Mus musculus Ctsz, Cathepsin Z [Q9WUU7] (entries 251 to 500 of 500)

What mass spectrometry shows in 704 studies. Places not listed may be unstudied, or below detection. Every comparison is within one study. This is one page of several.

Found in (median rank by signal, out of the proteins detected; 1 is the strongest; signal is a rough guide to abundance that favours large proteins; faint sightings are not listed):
  heart [rank 2200 of 4400 (23 studies, middle half 1900 to 2500)]
  mini-oocytes [rank 2600 of 6000 (1 study)]
  NSC-34 cells [rank 2700 of 6300 (1 study)]
  Th17 cells [rank 2600 of 6000 (1 study)]
  distal colon [rank 2600 of 6000 (1 study)]
  embryonic cerebral cortex [rank 2700 of 6200 (2 studies, 2600 to 2700)]
  thalamus [rank 3200 of 8800 (1 study)]
  midbrain [rank 2500 of 5100 (1 study)]
  hypothalamus [rank 2800 of 6700 (4 studies, 2300 to 4500)]
  glomerular endothelial cells [rank 2200 of 4000 (1 study)]
  anterior presomitic mesoderm [rank 3100 of 7500 (1 study)]
  muscle-tendon junction [rank 2100 of 3400 (1 study)]
  bone marrow pro/pre-B cells [rank 2300 of 4200 (1 study)]
  right ventricle [rank 2500 of 4900 (3 studies, 2100 to 2900)]
  Th2 cells [rank 3000 of 7200 (2 studies, 1700 to 4300)]
  B16-F10 cells [rank 3100 of 7400 (1 study)]
  cerebellum [rank 2900 of 6600 (5 studies, 2500 to 3600)]
  testis [rank 2800 of 5900 (7 studies, 1000 to 3600)]
  heart left ventricle [rank 2600 of 5000 (3 studies, 2300 to 2700)]
  naive CD4+ T cells [rank 2000 of 3100 (1 study)]
  gastrocnemius muscle [rank 2500 of 4700 (2 studies, 2400 to 2700)]
  KPK cells [rank 2200 of 3700 (1 study)]
  left ventricle [rank 2600 of 4900 (4 studies, 2100 to 3400)]
  embryonic stem cells [rank 2600 of 5000 (22 studies, middle half 2300 to 2900)]
  somites [rank 3300 of 7500 (1 study)]
  hippocampus [rank 3000 of 6000 (14 studies, middle half 2300 to 3600)]
  proximal colon [rank 3000 of 5900 (1 study)]
  gastruloids [rank 2700 of 5000 (1 study)]
  brain [rank 3100 of 6300 (22 studies, middle half 2100 to 3900)]
  embryo head [rank 3500 of 7400 (1 study)]
  neural retina [rank 3000 of 5300 (1 study)]
  retina [rank 3200 of 5900 (4 studies, 2600 to 3800)]
  spinal cord neural stem cells [rank 3100 of 5400 (1 study)]
  Pfa1 cells [rank 2700 of 4100 (1 study)]
  T-cell blasts [rank 2800 of 4100 (1 study)]
  CLU177 cells [rank 2900 of 4100 (1 study)]
  cerebral cortex [rank 3700 of 6800 (7 studies, 1500 to 5000)]
  striatum [rank 3600 of 6500 (5 studies, 2400 to 5100)]
  spermatocytes [rank 3900 of 7000 (1 study)]
  ML-1 cells [rank 4100 of 7000 (1 study)]

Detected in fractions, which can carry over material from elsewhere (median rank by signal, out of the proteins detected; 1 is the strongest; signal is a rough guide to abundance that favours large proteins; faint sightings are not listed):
  mesothelial cells, membranes [rank 54 of 6000 (1 study)]
  9091 pancreatic cancer cells, culture medium [rank 38 of 2700 (1 study)]
  RAW264.7 cells, culture medium [rank 28 of 680 (1 study)]
  8661 pancreatic cancer cells, culture medium [rank 73 of 2600 (1 study)]
  RAW264.7 cells, extracellular vesicles [rank 50 of 930 (1 study)]
  cancer-associated fibroblasts, culture medium [rank 110 of 3400 (1 study)]
  bone marrow-derived dendritic cells, phagosomes [rank 93 of 2300 (1 study)]
  gonadal white adipocytes, culture medium [rank 170 of 6900 (1 study)]
  bone marrow-derived macrophages, extracellular vesicles [rank 60 of 830 (1 study)]
  MC38 cells, culture medium [rank 91 of 1800 (1 study)]
  brain endothelial cells, culture medium [rank 110 of 2000 (1 study)]
  bone marrow, membranes [rank 250 of 8500 (1 study)]
  bone marrow-derived macrophages, culture medium [rank 110 of 1200 (1 study)]
  bone marrow-derived macrophages, phagosomes [rank 150 of 2100 (1 study)]
  bone marrow neutrophils, neutrophil extracellular traps [rank 260 of 4600 (1 study)]
  embryonic fibroblasts, culture medium [rank 180 of 2200 (2 studies)]
  Melan-a cells, culture medium [rank 110 of 850 (1 study)]
  spleen macrophages, culture medium [rank 65 of 280 (1 study)]
  dental epithelium, cytoplasm [rank 110 of 790 (1 study)]
  Melan-A cells, extracellular vesicles [rank 110 of 830 (1 study)]
  Tm1 cells, culture medium [rank 120 of 940 (1 study)]
  astrocytes, culture medium [rank 240 of 3400 (1 study)]
  hepatic stellate cells, cytosol [rank 250 of 3100 (1 study)]
  pancreatic cancer cells, culture medium [rank 240 of 2800 (1 study)]
  dental epithelium, nucleus [rank 200 of 2000 (1 study)]
  primary hepatocytes, culture medium [rank 250 of 2900 (1 study)]
  Renca cells, extracellular vesicles [rank 140 of 840 (1 study)]
  bone marrow, cytoplasm [rank 410 of 7300 (1 study)]
  bone marrow neutrophils, neutrophil extracellular traps (Mus musculus with SFTS virus) [rank 310 of 4200 (1 study)]
  mesothelial cells, cytosol [rank 330 of 4200 (1 study)]
  MC3T3-E1 osteoblasts, extracellular vesicles [rank 130 of 650 (1 study)]
  RAW264.7 cells, phagosomes [rank 290 of 2800 (1 study)]
  fibroblasts, culture medium [rank 240 of 1900 (2 studies, 230 to 250)]
  MH-S cells, extracellular vesicles [rank 400 of 4300 (1 study)]
  reprogrammed hepatocytes, culture medium [rank 250 of 1700 (1 study)]
  small intestinal epithelial cells, cytosol [rank 450 of 4900 (1 study)]
  splenic dendritic cells, intracellular compartment [rank 250 of 1500 (1 study)]
  kidney tubular epithelial cells, mitochondria [rank 250 of 1400 (1 study)]
  liver, mitochondria [rank 320 of 2200 (5 studies, 190 to 500)]
  bone marrow c-Kit+ cells, culture medium [rank 220 of 1000 (1 study)]
  lung, extracellular vesicles [rank 430 of 3600 (1 study)]
  C2C12 cells, cytoplasm [rank 640 of 6900 (1 study)]
  hepatocytes, culture medium [rank 330 of 1400 (1 study)]
  MIN6 cells, extracellular vesicles [rank 290 of 1100 (1 study)]
  liver, cytoplasm [rank 750 of 6600 (1 study)]
  B16-F10 cells, extracellular vesicles [rank 360 of 1300 (1 study)]
  C2C12 myotubes, culture medium [rank 340 of 1200 (1 study)]
  brown adipose tissue, mitochondria [rank 350 of 1200 (3 studies, 260 to 740)]
  brown adipocytes, mitochondria [rank 610 of 3200 (1 study)]
  cortical cultures, culture medium [rank 570 of 2500 (1 study)]
  small intestinal epithelial cells, membranes [rank 960 of 6400 (1 study)]
  embryonic fibroblasts, membranes [rank 790 of 3700 (1 study)]
  heart, mitochondria [rank 630 of 2400 (2 studies, 450 to 820)]
  hepatic stellate cells, membranes [rank 810 of 3900 (1 study)]
  J774 macrophages, light membranes [rank 740 of 3100 (1 study)]
  cortical cultures, culture medium (Mus musculus with Human alphaherpesvirus 1) [rank 700 of 2600 (1 study)]
  liver, extracellular matrix [rank 760 of 2800 (1 study)]
  liver, membranes [rank 900 of 3500 (1 study)]
  brain microvessels, microvascular fragments [rank 1500 of 9100 (1 study)]

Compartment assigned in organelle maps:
  lysosome [E14TG2a cells]

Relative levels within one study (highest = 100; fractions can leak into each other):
  left atrium 100, right atrium 92, left ventricle 57, right ventricle 40
  mesangial cells 100, podocytes 38, glomerular endothelial cells 24
  liver 100, kidney 51, brain 17
  lung 100, spleen 22, thymus 8, kidney 5
  blastocyst 100, morula 73, 8-cell embryo 55, 4-cell embryo 33
  tendon 100, muscle-tendon junction 27, skeletal muscle 27
  cultured microglia 100, BV-2 cells 86, microglia 30
  liver 100, kidney 66, brain 22
  bone marrow 100, spleen 94, liver 89, kidney 67, down to brain 7
  dorsal root ganglion 100, sciatic nerve 90, paw skin 66, dorsal spinal cord 22
  fractions of 4T1 cells: motile vesicles 100, blebbisomes 69, 2800 g pellet 25, small extracellular vesicles 16, down to large extracellular vesicles 13

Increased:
  adipocyte-derived extracellular vesicles from epididymal white adipose tissue of male C57BL/6J mice, isolated by ultracentrifugation; obese vs lean mice, ultracentrifugation-isolated AdEVs: 3x (n=4)
  aorta arch of adult male Ldlr-/- mice; high-fat diet vs normal chow diet: 5.1x (n=5)
  aorta segments of adult male Apoe-/- mice; angiotensin II infusion vs saline: 2x (n=48)
  aorta segments of adult male Ldlr-/- mice; angiotensin II infusion vs saline: 1.5x (n=48)
  aorta of Ldlr-deficient mice; high-fat diet vs regular chow diet, 3 months: 11x (n=4)
  aorta of Ldlr-deficient mice; high-fat diet vs regular chow diet, 6 months: 9x (n=4)
  primary B cells from mouse lymph nodes, activated in culture; LPS + IL-4 stimulation vs naive: 1.6x (n=3)
  blastocysts from C57BL/6J female x PWK/PhJ male mice, cultured in vitro from 8-cell embryos vs full-grown oocytes of C57BL/6J female mice; blastocyst vs full-grown oocyte: quantified only in Blastocyst (n=2)
  single pre-implantation mouse embryos; mTOR inhibitor (5 days) vs normal E4.5: 2.3x (n=4)
  blood plasma of haptoglobin-knockout mice; 5 days after Trypanosoma brucei brucei infection vs before infection, in haptoglobin-knockout mice: 1.9x (n=4)
  blood plasma of C57BL/6 (Black) mice; 12 days after Trypanosoma brucei brucei infection vs before infection, in control Black mice: 3x (n=3)
  blood plasma of haptoglobin-knockout mice; 12 days after Trypanosoma brucei brucei infection vs before infection, in haptoglobin-knockout mice: 2.7x (n=3)
  serum of adult male DBA/2 mice; malaria-associated ARDS at 7 days post-infection vs uninfected control: 2.6x (n=4)
  serum of adult male DBA/2 mice; malaria-associated ARDS at 9 days post-infection vs uninfected control: 2.3x (n=4)
  serum of mice; H. pylori gavage (4 weeks) vs water gavage: 1.6x (n=6)
  cytoplasmic fraction of bone marrow cells from INR leukemic mice co-cultured with bone marrow endothelial cells; Compound 27 Elovl1 inhibitor (5 days) vs vehicle: 1.8x (n=3)
  conditioned medium (secretome) of cultured wild-type mouse bone marrow-derived macrophages; M1 polarisation vs M0, wild-type macrophages: 2.5x (n=4)
  conditioned medium (secretome) of cultured c-Rel knockout mouse bone marrow-derived macrophages; M1 polarisation vs M0, c-Rel knockout macrophages: 1.6x (n=4)
  bronchoalveolar lavage fluid of mice; mannose receptor knockout vs wild type, unchallenged: 1.8x
  crude mitochondrial fraction from brown adipose tissue of adult mice; cold (6 °C) for 24 h vs thermoneutrality (30 °C): 4x (n=3)
  crude mitochondrial fraction from brown adipose tissue of adult mice; cold (6 °C) for 3 days vs thermoneutrality (30 °C): 6.8x (n=3)
  crude mitochondrial fraction from brown adipose tissue of adult mice; cold (6 °C) for 7 days vs thermoneutrality (30 °C): 13x (n=3)
  interscapular brown adipose tissue of mice; high-fat diet vs normal chow diet: 2.1x (n=4)
  brown adipose tissue of mice; 12 weeks high-fat diet vs chow diet, in wild type: 2.6x (n=4)
  mouse C3H10T1/2 cells; Acly shRNA knockdown vs control: 1.8x (n=3)
  primary CD4+ T cells from mice transduced with a Foxk1 vector vs primary CD4+ T cells from mice transduced with an empty vector; FOXK1 overexpression vs empty vector, both activated with CD3/CD28 for 48 h: 1.9x (n=4)
  cerebrospinal fluid of old mice; APPPS1 transgenic vs non-transgenic: 2.3x (n=8)
  cerebrospinal fluid of mice; A30P alpha-synuclein transgenic vs wild type, at 18 months of age: 2.2x (n=6)
  cerebrospinal fluid of mice; 18 months vs 3 months of age, A30P transgenic: 3.6x (n=6)
  cerebrospinal fluid of adult female mice; 5xFAD (isotype IgG) vs wild type (PBS): 9.4x (n=5)
  colon of adult C57BL/6 mice; DSS-induced colitis vs healthy control: 1.7x (n=2)
  decellularized extracellular matrix of colon from mice; DSS colitis day 38 vs healthy: 3.9x (n=5)
  decellularized extracellular matrix of colon from mice; DSS colitis day 80 vs healthy: 2.1x (n=5)
  isolated colonic epithelial cells of mice; epithelial Dhps deletion vs floxed control, both infected with Citrobacter rodentium: 1.8x (n=3)
  corpus callosum of mice; lysolecithin lesion at 7 dpi vs no injection: 7.5x (n=4)
  corpus callosum of mice; lysolecithin lesion at 14 dpi vs no injection: 6.3x (n=5)
  distal colon of mice; treated vs untreated: 1.8x (n=8)
  conditioned Opti-MEM medium (secretome) of doxycycline-induced Cas9 mouse embryonic fibroblasts; Dmxl1 and Dmxl2 double knockout vs control sgRNA: 6.8x (n=5)
  mouse E14Tg2a embryonic stem cells; serum/LIF steady state vs 2iL ground state: 1.8x (n=3)
  mouse E14Tg2a embryonic stem cells; 2iL to serum/LIF for 7 days vs 2iL: 2.8x (n=3)
  mouse E14Tg2a embryonic stem cells; CHIR99021 only (PD0325901 withdrawn) for 1 day vs 2iL: 1.6x (n=3)
  epididymal visceral white adipose tissue of mice; 4 weeks high-fat diet then 4 weeks chow vs 8 weeks regular chow: 2.2x (n=5)
  forepaws of mice; RDEB vs wild type, 10 weeks old: 3.3x (n=3)
  gastrocnemius muscle of adult male mice; COX10 knockout vs wild type: 2.8x (n=3)
  heart tissue of mice; heterozygous Chchd10 mutant knock-in vs wild type: 2x (n=4)
  hearts of mice; AAV wild-type Rbm20 vs PBS, in wild-type mice: 1.8x (n=4)
  hearts of mice; Rbm20-R636Q homozygous (DCM) vs wild type, both given PBS: 1.4x (n=4)
  neutrophils differentiated from mouse Hoxb8 cells for 4 days vs mouse Hoxb8 cell-derived progenitors, before differentiation; day 4 neutrophils vs day 0 progenitors, control cells: 2x (n=3)
  kidney of adult mice; unilateral ureteral obstruction vs sham operation: 2.7x (n=5)
  left ventricle of male C57BL/6J mice; old (20 months) vs young (3 months): 1.9x (n=5)
  liver of C57BL/6N-background mice; Apc/Smad4 intestinal cancer cachexia vs wild-type littermates, females: 1.6x (n=2)
  liver of C57BL/6N-background mice; Apc/Smad4 intestinal cancer cachexia vs wild-type littermates, males: 1.7x (n=2)
  liver of BALB/c nude mice; SEKI melanoma xenograft cachexia vs tumour-free controls, females: 1.7x (n=2)
  liver of LAP-tTA/tetO-MYC mice; MYC-driven hepatocellular carcinoma (MYC on) vs normal liver (MYC off): 5x (n=9)
  liver of mice; liver-specific Lonp1 knockout vs wild type: 2.2x (n=3)
  lungs of adult mice with doxycycline-inducible Nedd4-2 deletion in lung epithelial cells and littermate controls; Nedd4-2 conditional knockout vs control, both on vehicle food: 2.5x (n=8)
  lung tissue of mice; bleomycin-induced fibrosis at day 28 vs healthy day 0: 2x (n=4)
  lung tissue of mice; bleomycin vs saline, in Vcan heterozygous mice: 2.9x (n=3)
  lung of adult C57BL/6J mice; bleomycin (21 days) vs PBS, in wild type: 1.5x (n=3)
  cultured primary mouse mast cells; IgE and IL-4 vs untreated: 1.7x (n=4)
  cultured primary mouse mast cells; IgE and IL-33 vs untreated: 1.9x (n=4)
  cultured primary mouse mast cells; IL-4 and IL-33 vs untreated: 2.2x (n=4)
  cultured primary mouse mast cells; IgE, IL-4 and IL-33 vs untreated: 2.5x (n=4)
  CD11b-positive microglia isolated from cerebrum of mice; APP NL-G-F knock-in vs wild type, 6 months old: 2x (n=3)
  CD11b-positive microglia isolated from cerebrum of mice; APP NL-G-F knock-in vs wild type, 12 months old: 2.6x (n=3)
  acutely isolated (CD11b MACS) microglia from mice; Cln3Δex7/8 homozygous vs control, at 3 months of age: 1.5x (n=5)
  acutely isolated (CD11b MACS) microglia from mice; Cln3Δex7/8 homozygous vs control, at 12 months of age: 2x (n=4)
  pancreas of mice; cerulein-induced acute pancreatitis vs sham: 2.9x (n=6)
  proximal colon of mice; treated vs untreated: 1.9x (n=8)
  right ventricle of mice; Pkp2 conditional knockout vs control: 2x (n=5)
  right ventricle of male C57BL/6J mice; old (20 months) vs young (3 months): 1.8x (n=5)
  right ventricle of adult mice; high-fat diet, L-NAME and chronic hypoxia vs standard chow diet: 1.6x (n=4)
  right ventricle of adult mice; chronic hypoxia vs standard chow diet (normoxia): 1.8x (n=4)
  right ventricle of adult mice; chronic hypoxia added to high-fat diet and L-NAME vs high-fat diet and L-NAME alone: 1.6x (n=5)
  back skin of adult mice; imiquimod with vehicle gel vs vehicle gel only: 1.6x (n=6)
  spleen of C57BL/6J mice; 4 weeks vs 1 week of age: 1.8x (n=10)
  superior mesenteric artery of 14-week-old mice; smooth muscle-specific LRP1 knockout vs wild type: 3.1x (n=4)
  tear fluid of C57BL/6 mice; female vs male, in aged mice: 1.9x (n=9)
  testis of 11-month-old male mice; human aromatase overexpression (AROM+) vs wild type: 22x (n=3)
  testis of six-week-old male C57 mice; NHWD870 (4 mg/kg, 3 weeks) vs untreated: 1.7x (n=3)
  urine of mice; 2 weeks of hormone pellet vs before treatment: 4.6x (n=8)
  urine of mice; 4 weeks of hormone pellet vs before treatment: 4.3x (n=8)
  ventricular septum of male C57BL/6J mice; old (20 months) vs young (3 months): 2x (n=5)
  visceral white adipose tissue of adult male C57BL/6 mice; high-fat diet vs control diet: 2.1x (n=6)

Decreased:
  secreted proteins in concentrated culture supernatant of mouse 9091 pancreatic cancer cells; trametinib plus nintedanib (3 days) vs untreated: 4.8x (n=3)
  secreted proteins in concentrated culture supernatant of mouse 9091 pancreatic cancer cells; trametinib plus nintedanib (7 days) vs untreated: 4.7x (n=3)
  primary B cells from mouse lymph nodes; MYCi361 vs untreated, both activated: 1.7x (n=3)
  single pre-implantation mouse embryos; FOXO inhibitor vs none, both with L-carnitine under mTOR inhibitor for 5 days: 2.8x (n=5)
  primary CD4+ T cells from mice transduced with an empty vector; CD3/CD28 activation for 24 h vs non-stimulated, empty vector: 1.7x (n=4)
  CD8 T cells sorted from lymph nodes of P14 TCR-transgenic mice after in vitro peptide stimulation; PD184352 (2 uM) vs no inhibitor, both GP33-stimulated for 24 h: 1.6x (n=3)
  anti-CD3-activated CD8 T cells from spleens of OT-I/Cas9 mice, expanded in culture; AGN192403 vs vehicle: 1.5x (n=3)
  cytotoxic CD8+ T cells (CTL) generated in culture from P14 TCR-transgenic mouse lymphocytes; TCR restimulation (4 h) vs unstimulated: 4.1x (n=3)
  immortalized mouse macrophages with CRISPR MARCKS knockout; LPS (6 h) vs untreated, in MARCKS knockout cells: 1.5x (n=3)
  mitochondria isolated from liver of adult C3H/HeJ mice; DEN-induced tumor vs saline-treated liver: 1.8x (n=8)
  liver tissue of adult male C57BL/6N mice on a high-fat diet vs liver tissue of adult male C57BL/6N mice on a chow diet; high-fat diet vs chow diet, both vehicle-treated: 1.6x (n=3)
  livers of adult female mice after 24 h fasting; hepatocyte Tsc1 knockout with RagA GTP vs wild type: 1.4x (n=4)
  lungs of adult mice with doxycycline-inducible Nedd4-2 deletion in lung epithelial cells and littermate controls; pirfenidone vs vehicle in Nedd4-2 conditional knockout mice: 1.7x (n=8)
  MutuDC dendritic cell line from mouse; bafilomycin A1 vs mock: 2.2x (n=3)
  mouse NIH-3T3 fibroblasts; valinomycin vs vehicle: 2x (n=3)
  oocytes isolated from mouse ovaries; postnatal day 5 vs day 2: quantified only in P2 (n=6)
  conditioned medium of cultured pancreatic cancer cells derived from KPCP mouse tumors; BB94 vs DMSO: 1.6x (n=3)
  primary hepatocytes isolated from liver of adult male C57BL/6NTac mice and 2D-cultured vs liver of adult male C57BL/6NTac mice; 24 h 2D culture of primary hepatocytes vs whole liver: 2x (n=8)
  mouse RAW264.7 macrophage cells; heat stress vs control: 1.5x (n=3)

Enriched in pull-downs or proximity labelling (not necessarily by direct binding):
  anti-HA pull-downs from immortalized mouse embryonic fibroblasts; LysoTag lysosome IP vs mock IP, wild-type VPS35: 31x (n=6)
  anti-HA pull-downs from immortalized mouse embryonic fibroblasts; LysoTag lysosome IP vs mock IP, VPS35 D620N: 40x (n=6)
  anti-HA pull-downs from homozygous VPS35 D620N knock-in mouse embryonic fibroblasts; LysoTag lysosome IP vs mock IP: 21x (n=6)
  lysosomal immunoprecipitates from doxycycline-inducible Cas9 mouse embryonic fibroblasts expressing TMEM192 tags; TMEM192-3xHA Lyso-IP vs TMEM192-2xFlag control IP: 4.7x (n=4)
  phagosome lumen proximity-labeling pull-downs from immortalized mouse bone marrow-derived macrophages; HRP-coated bead phagosome labeling vs BSA-coated bead (no HRP) control: 3.7x (n=3)
  phagosome lumen proximity-labeling pull-downs from immortalized mouse bone marrow-derived macrophages; HRP-coated E. coli phagosome labeling vs unlabeled E. coli control: 7.3x (n=3)
  lysosome immunoprecipitates from liver of adult mice; LysoTag (L+) lysosome IP vs control (L-) IP: 61x (n=3)
  anti-HA lysosome immunoprecipitates from mouse Neuro-2a neuroblastoma cells; TMEM192-3xHA anti-HA LysoIP vs untagged background, cells without human APOE: 24x (n=3)
  anti-HA lysosome immunoprecipitates from mouse Neuro-2a neuroblastoma cells; TMEM192-3xHA anti-HA LysoIP vs untagged background, cells expressing human APOE3: 23x (n=3)
  anti-HA lysosome immunoprecipitates from mouse Neuro-2a neuroblastoma cells; TMEM192-3xHA anti-HA LysoIP vs untagged background, cells expressing human APOE4: 51x (n=3)

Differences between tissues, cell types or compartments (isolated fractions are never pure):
  extracellular vesicles from mouse 4T1 breast cancer cells; MoVes vs small EVs: 7.1x higher (n=3)
  extracellular vesicles from mouse 4T1 breast cancer cells; MoVes vs large EVs: 6.7x higher (n=3)
  Mus musculus; brain capillary fraction vs whole brain lysate: 4x higher (n=4)
  Mus musculus; isolated brain endothelial cells vs full brain tissue: 6.5x higher (n=4)
  Mus musculus; GFP-positive interneurons vs GFP-negative cells, both from sham mice: 3x lower (n=6)
  Mus musculus; GFP-positive interneurons vs GFP-negative cells, both sham: 4.1x lower (n=6)
  Mus musculus; cTECs vs mTECs: 3.2x lower (n=3)
  Mus musculus; dorsal spinal cord vs dorsal root ganglia: 4.3x lower (n=6)
  FACS-sorted cells from mouse embryonic stem cell-derived gastruloids; RFP-positive vs reporter-negative cells: 1.6x higher (n=3)
  Mus musculus; kidney vs brain: 2.9x higher (n=2)
  Mus musculus; kidney vs brain: 3x higher (n=2)
  heart tissue of mice; left atrium vs left ventricle: 1.8x higher (n=3)
  Mus musculus; liver vs brain: 5.8x higher (n=2)
  Mus musculus; liver vs brain: 4.5x higher (n=2)
  Mus musculus; lung vs kidney: 16x higher (n=3)
  Mus musculus nuclear extract; lung vs liver, ZT7: 2x higher (n=3)
  Mus musculus nuclear extract; lung vs liver, ZT10: 5.5x lower (n=3)
  Mus musculus; mesangial cells vs endothelial cells: 4.3x higher (n=5)
  Mus musculus; sorted mast cells vs total peritoneal exudate cells: 1.9x lower (n=6)
  Mus musculus; podocytes vs endothelial cells: 1.6x higher (n=5)
  Mus musculus; preCFU-E vs preMegE, both wild type: 1.6x lower (n=3)
  heart tissue of mice; right atrium vs right ventricle: 2x higher (n=3)
  Mus musculus; epithelial cell-enriched fraction vs whole jejunum tissue: 1.7x higher (n=9)
  soleus muscle of mice, dissected into parts; tendon vs central muscle: 3.7x higher (n=4)
  soleus muscle of mice, dissected into parts; tendon vs muscle-tendon junction: 3.1x higher (n=4)
  Mus musculus; thymus vs spleen: 3x lower (n=3)